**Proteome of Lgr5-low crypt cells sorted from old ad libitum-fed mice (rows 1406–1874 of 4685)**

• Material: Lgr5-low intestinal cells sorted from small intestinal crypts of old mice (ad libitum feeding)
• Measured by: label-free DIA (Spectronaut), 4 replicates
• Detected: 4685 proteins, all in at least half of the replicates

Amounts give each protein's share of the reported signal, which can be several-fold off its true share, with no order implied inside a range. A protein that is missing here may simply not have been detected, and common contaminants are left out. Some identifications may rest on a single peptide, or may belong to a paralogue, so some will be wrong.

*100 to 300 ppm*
Abcb1a [P21447]; Acp6 [Q8BP40]; Anp32e [P97822]; Ap3b1 [Q9Z1T1]; Apeh [Q8R146]; Cab39 [Q06138]; Casp7 [P97864]; Cers6 [Q8C172]; Coa3 [Q9D2R6]; Cpsf6 [Q6NVF9]; Crkl [P47941]; Dbnl [Q62418]; Disp2 [Q8CIP5]; Dync1li1 [Q8R1Q8]; Emc1 [Q8C7X2]; Ephx2 [P34914]; Fam162a [Q9D6U8].
Fam98b [Q80VD1]; Gsta4 [P24472]; Gstm5 [P48774]; Hdgfl2 [Q3UMU9]; Lig1 [P37913]; Mob1b/Mob1a [Q8BPB0]; Mrpl38 [Q8K2M0]; Ncstn [P57716]; Nipsnap3b [Q9CQE1]; Nsun2 [Q1HFZ0]; Ptbp3 [Q8BHD7]; Rfc2 [Q9WUK4]; Rnps1 [Q99M28]; Rpa1 [Q8VEE4]; Rpl32 [P62911]; Rpl37a [P61514]; Rrm1 [P07742].
Sae1 [Q9R1T2]; Sephs1 [Q8BH69]; Septin10 [Q8C650]; Sf3b4 [Q8QZY9]; Slc1a5 [P51912]; Slc27a4 [Q91VE0]; Stx12 [Q9ER00]; Thop1 [Q8C1A5]; Tsn [Q62348]; Tubb2b [Q9CWF2]; Ube2l3 [P68037]; Ube2m [P61082]; Umps [P13439].

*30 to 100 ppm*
Abca8a/Abca9 [Q8K442]; Abhd6 [Q8R2Y0]; Acad11 [Q80XL6]; Acad8 [Q9D7B6]; Acadl [P51174]; Acsf2 [Q8VCW8]; Acss2 [Q9QXG4]; Adam10 [O35598]; Afdn [Q9QZQ1]; Afg3l2 [Q8JZQ2]; Aldh6a1 [Q9EQ20]; Anxa6 [P14824]; Aoc1 [Q8JZQ5]; Ap1g2 [O88512]; Ap3s1 [Q9DCR2]; Apmap [Q9D7N9]; Apoa1 [Q00623]; Aqp1 [Q02013]; Arl6ip5 [Q8R5J9]; Armc10 [Q9D0L7]; Arpp19 [P56212]; As3mt [Q91WU5]; Asl [Q91YI0]; Asph [Q8BSY0].
Atl3 [Q91YH5]; Atp13a1 [Q9EPE9]; Atp2b1 [G5E829]; Atp6v1e1 [P50518]; Auh [Q9JLZ3]; B3glct [Q8BHT6]; B4galt5 [Q9JMK0]; Bak1 [O08734]; Bax [Q07813]; Bccip [Q9CWI3]; Blvrb [Q923D2]; Bola2 [Q8BGS2]; Bphl [Q8R164]; Bud23 [Q9CY21]; Bzw2 [Q91VK1]; Calml4 [Q91WQ9]; Camk2b [P28652]; Camk2d [Q6PHZ2]; Camk2g [Q923T9]; Capn1 [O35350]; Capns1 [O88456]; Carhsp1 [Q9CR86]; Casp8 [O89110]; Cast [P51125].
Cbx5 [Q61686]; Ccdc47 [Q9D024]; Cd44 [P15379]; Cd74 [P04441]; Cdh1 [P09803]; Cdk1 [P11440]; Celf1 [P28659]; Cfap157 [Q0VFX2]; Cfdp1 [O88271]; Cherp [Q8CGZ0]; Chid1 [Q922Q9]; Chtop [Q9CY57]; Cisd1 [Q91WS0]; Cisd3 [B1AR13]; Cldn15 [Q9Z0S5]; Clip2 [Q9Z0H8]; Clns1a [Q61189]; Clps [Q9CQC2]; Clptm1 [Q8VBZ3]; Clpx [Q9JHS4]; Cnih4 [Q9CX13]; Cnnm4 [Q69ZF7]; Cnot1 [Q6ZQ08]; Cntnap5c [Q0V8T7].
Coasy [Q9DBL7]; Cog3 [Q8CI04]; Cops2 [P61202]; Cops4 [O88544]; Cops5 [O35864]; Coq8a [Q60936]; Creg1 [O88668]; Csrp2 [P97314]; Ctnnbl1 [Q9CWL8]; Ctr9 [Q62018]; Ctsa [P16675]; Cul1 [Q9WTX6]; Cxadr [P97792]; Cyp2s1 [Q9DBX6]; Cyp3a13 [Q64464]; Cyp4f14 [Q9EP75]; Cyrib [Q921M7]; Dap3 [Q9ER88]; Dclk1 [Q9JLM8]; Dctn3 [Q9Z0Y1]; Ddi2 [A2ADY9]; Ddx19a [Q61655]; Ddx3y [Q62095]; Ddx42 [Q810A7].
Ddx46 [Q569Z5]; Decr2 [Q9WV68]; Defa1 [P11477]; Denr [Q9CQJ6]; Dglucy [Q8BH86]; Dhcr7 [O88455]; Dhrs11 [Q3U0B3]; Dhrs7 [Q9CXR1]; Dhrs7b [Q99J47]; Dhx29 [Q6PGC1]; Dis3 [Q9CSH3]; Dnaja3 [Q99M87]; Dnajb11 [Q99KV1]; Dnajc10 [Q9DC23]; Dnajc7 [Q9QYI3]; Dnajc9 [Q91WN1]; Dpm3 [Q9D1Q4]; Dpp4 [P28843]; Dpyd [Q8CHR6]; Drg2 [Q9QXB9]; Ecpas [Q6PDI5]; Efl1 [Q8C0D5]; Eif1 [P48024]; Eif2b5 [Q8CHW4].
Eif3m [Q99JX4]; Eif4a2 [P10630]; Eif4g2 [Q62448]; Endog [O08600]; Engase [Q8BX80]; Epb41l2 [O70318]; Esrp1 [Q3US41]; Exosc4 [Q921I9]; Fam136a [Q9CR98]; Fam234a [Q8C0Z1]; Fam3a [Q9D8T0]; Fbll1 [Q80WS3]; Fermt1 [P59113]; Fis1 [Q9CQ92]; Fkbp8 [O35465]; Fxr2 [Q9WVR4]; Galk2 [Q68FH4]; Galnt7 [Q80VA0]; Gcdh [Q60759]; Gclm [O09172]; Get3 [O54984]; Glg1 [Q61543]; Gltp [Q9JL62]; Glyr1 [Q922P9].
Golph3l [Q8R088]; Gphn [Q8BUV3]; Gps1 [Q99LD4]; Gstz1 [Q9WVL0]; Gtf2f1 [Q3THK3]; Gtf3c4 [Q8BMQ2]; Gtpbp1 [O08582]; Gtpbp4 [Q99ME9]; H2-T3 [P14432]; Hcfc1 [Q61191]; Hdac2 [P70288]; Hdhd3 [Q9CYW4]; Hexa [P29416]; Hexim1 [Q8R409]; Hibadh [Q99L13]; Hmgcs2 [P54869]; Hmgn1 [P18608]; Hmgn5 [Q9JL35]; Hnrnpll [Q921F4]; Hnrnpul1 [Q8VDM6]; Hspa4l [P48722]; Huwe1 [Q7TMY8]; Iap [P24822]; Igf2bp2 [Q5SF07].
Ilf3 [Q9Z1X4]; Ilvbl [Q8BU33]; Irf2bp2 [E9Q1P8]; Irf3 [P70671]; Isoc2a [P85094]; Ist1 [Q9CX00]; Itgb4 [A2A863]; Itpa [Q9D892]; Jagn1 [Q5XKN4]; Jchain [P01592]; Kif4 [P33174]; Kpna3 [O35344]; Larp4 [Q8BWW4]; Lrba [Q9ESE1]; Lrrc47 [Q505F5]; Lsm3 [P62311]; Lsm5 [P62322]; Luzp1 [Q8R4U7]; Mal2 [Q8BI08]; Man2a1 [P27046]; Map2k2 [Q63932]; Map7 [O88735]; Mccc1 [Q99MR8]; Mccc2 [Q3ULD5].
Mcts1 [Q9DB27]; Mecr [Q9DCS3]; Metap1 [Q8BP48]; Mob2 [Q8VI63]; Mpc1 [P63030]; Mpp1 [P70290]; Mpst [Q99J99]; Mri1 [Q9CQT1]; Mrpl13 [Q9D1P0]; Mrpl22 [Q8BU88]; Mrpl23 [O35972]; Mrpl28 [Q9D1B9]; Mrpl37 [Q921S7]; Mrpl4 [Q9DCU6]; Mrpl40 [Q9Z2Q5]; Mrpl41 [Q9CQN7]; Mrpl45 [Q9D0Q7]; Mrpl49 [Q9CQ40]; Mrpl58 [Q8R035]; Mrpl9 [Q99N94]; Mrps15 [Q9DC71]; Mrps16 [Q9CPX7]; Mrps17 [Q9CQE3]; Mrps21 [P58059].
Mrps22 [Q9CXW2]; Mrps23 [Q8VE22]; Mrps26 [Q80ZS3]; Mrps30 [Q9D0G0]; Mrps33 [Q9D2R8]; Mrps35 [Q8BJZ4]; Mrps5 [Q99N87]; Mrps9 [Q9D7N3]; Mrto4 [Q9D0I8]; Msh6 [P54276]; Msra [Q9D6Y7]; mt-Nd3 [P03899]; Mthfd1l [Q3V3R1]; Mtnd5 [P03921]; Mtrex [Q9CZU3]; Mycbp [Q9EQS3]; Myo1b [P46735]; Myo5b [P21271]; Myorg [Q69ZQ1]; Naa50 [Q6PGB6]; Naaladl1 [Q7M758]; Naga [Q9QWR8]; Nat10 [Q8K224]; Ncapd2 [Q8K2Z4].
Nckap1 [P28660]; Ncln [Q8VCM8]; Ndufa1 [O35683]; Ndufa11 [Q9D8B4]; Nedd4 [P46935]; Niban2 [Q8R1F1]; Nif3l1 [Q9EQ80]; Nit2 [Q9JHW2]; Nmral1 [Q8K2T1]; Nop10 [Q9CQS2]; Npc2 [Q9Z0J0]; Nrdc [Q8BHG1]; Nudt19 [P11930]; Nup155 [Q99P88]; Nup210 [Q9QY81]; Ogt [Q8CGY8]; Opa1 [P58281]; Os9 [Q8K2C7]; Oxsr1 [Q6P9R2]; Paics [Q9DCL9]; Paip1 [Q8VE62]; Papss1 [Q60967]; Pcyox1 [Q9CQF9]; Pcyt2 [Q922E4].
Pdcd10 [Q8VE70]; Pdcd5 [P56812]; Pdcd6 [P12815]; Pde12 [Q3TIU4]; Pdlim5 [Q8CI51]; Pds5a [Q6A026]; Pef1 [Q8BFY6]; Pfdn2 [O70591]; Pfdn5 [Q9WU28]; Pfdn6 [Q03958]; Pfkp [Q9WUA3]; Pgm1 [Q9D0F9]; Phactr4 [Q501J7]; Phpt1 [Q9DAK9]; Pigk [Q9CXY9]; Pitpna [P53810]; Pitpnb [P53811]; Pitrm1 [Q8K411]; Plbd1 [Q8VCI0]; Plcg2 [Q8CIH5]; Plin3 [Q9DBG5]; Plpbp [Q9Z2Y8]; Pnliprp2 [P17892]; Pnpt1 [Q8K1R3].
Polr2b [Q8CFI7]; Polr2e [Q80UW8]; Polr2l [P62876]; Pon2 [Q62086]; Ppih [Q9D868]; Ppm1g [Q61074]; Ppp2r2a [Q6P1F6]; Ppp3ca [P63328]; Ppp4r3a [Q6P2K6]; Ppp6c [Q9CQR6]; Prkaca [P05132]; Prmt5 [Q8CIG8]; Prodh [Q9WU79]; Prpf31 [Q8CCF0]; Prpsap2 [Q8R574]; Prrc1 [Q3UPH1]; Prrc2c [Q3TLH4]; Psip1 [Q99JF8]; Ptcd3 [Q14C51]; Ptges2 [Q8BWM0]; Pura [P42669]; Pus1 [Q9WU56]; Pycr2 [Q922Q4]; Rab21 [P35282].
Rab25 [Q9WTL2]; Rad21 [Q61550]; Rassf6 [Q80UQ2]; Rbm25 [B2RY56]; Rbmxl1 [Q91VM5]; Rfc4 [Q99J62]; Rfc5 [Q9D0F6]; Rhog [P84096]; Rnf17 [Q99MV7]; Rpia [P47968]; Rps6ka3 [P18654]; S100a10 [P08207]; S100a11 [P50543]; S100g [P97816]; Sart1 [Q9Z315]; Sbds [P70122]; Scamp4 [Q9JKV5]; Sec63 [Q8VHE0]; Selenoi [Q80TA1]; Septin6 [Q9R1T4]; Septin7 [O55131]; Septin9 [Q80UG5]; Sf1 [Q64213]; Sgpl1 [Q8R0X7].
Sh3gl1 [Q62419]; Shtn1 [Q8K2Q9]; Slc25a35 [Q5SWT3]; Slc27a2 [O35488]; Slc44a1 [Q6X893]; Slirp [Q9D8T7]; Sltm [Q8CH25]; Smarca4 [Q3TKT4]; Smarcb1 [Q9Z0H3]; Smarcc1 [P97496]; Smarcc2 [Q6PDG5]; Smarcd2 [Q99JR8]; Smc2 [Q8CG48]; Smc4 [Q8CG47]; Smchd1 [Q6P5D8]; Smu1 [Q3UKJ7]; Snrnp40 [Q6PE01]; Snrpg [P62309]; Snx4 [Q91YJ2]; Son [Q9QX47]; Sort1 [Q6PHU5]; Sphk2 [Q9JIA7]; Spint2 [Q9WU03]; Srp54 [P14576].
Srpra [Q9DBG7]; Srxn1 [Q9D975]; Ssbp1 [Q9CYR0]; St3gal4 [Q91Y74]; Stat1 [P42225]; Stoml2 [Q99JB2]; Stx7 [O70439]; Supt4h1a/Supt4h1b [P63271]; Supt6h [Q62383]; Supv3l1 [Q80YD1]; Surf4 [Q64310]; Tac1 [P41539]; Tamm41 [Q3TUH1]; Taok3 [Q8BYC6]; Tars2 [Q3UQ84]; Tbcb [Q9D1E6]; Tfam [P40630]; Thumpd1 [Q99J36]; Tial1 [P70318]; Timm8a1 [Q9WVA2]; Tjp2 [Q9Z0U1]; Tjp3 [Q9QXY1]; Tm9sf4 [Q8BH24]; Tmco1 [Q921L3].
Tmed2 [Q9R0Q3]; Tmem11 [Q8BK08]; Tmem14c [Q9CQN6]; Tmem254 [P0DN89]; Tmx2 [Q9D710]; Tnpo3 [Q6P2B1]; Tpm1 [P58771]; Tpr [F6ZDS4]; Tra2a [Q6PFR5]; Trappc3 [O55013]; Triap1 [Q9D8Z2]; Trpm1 [Q2TV84]; Tsfm [Q9CZR8]; Twf2 [Q9Z0P5]; Uap1 [Q91YN5]; Uap1l1 [Q3TW96]; Uba5 [Q8VE47]; Ubap2l [Q80X50]; Ubfd1 [Q78JW9]; Ubqln1 [Q8R317]; Ubqln2 [Q9QZM0]; Ubtf [P25976]; Uchl5 [Q9WUP7]; Uhrf1 [Q8VDF2].
Urod [P70697]; Usp10 [P52479]; Usp39 [Q3TIX9]; Usp7 [Q6A4J8]; Vamp7 [P70280]; Vapb [Q9QY76]; Vasp [P70460]; Vps25 [Q9CQ80]; Vwa5a [Q99KC8]; Wdr43 [Q6ZQL4]; Xdh [Q00519]; Xrcc5 [P27641]; Xrn2 [Q9DBR1]; Ykt6 [Q9CQW1].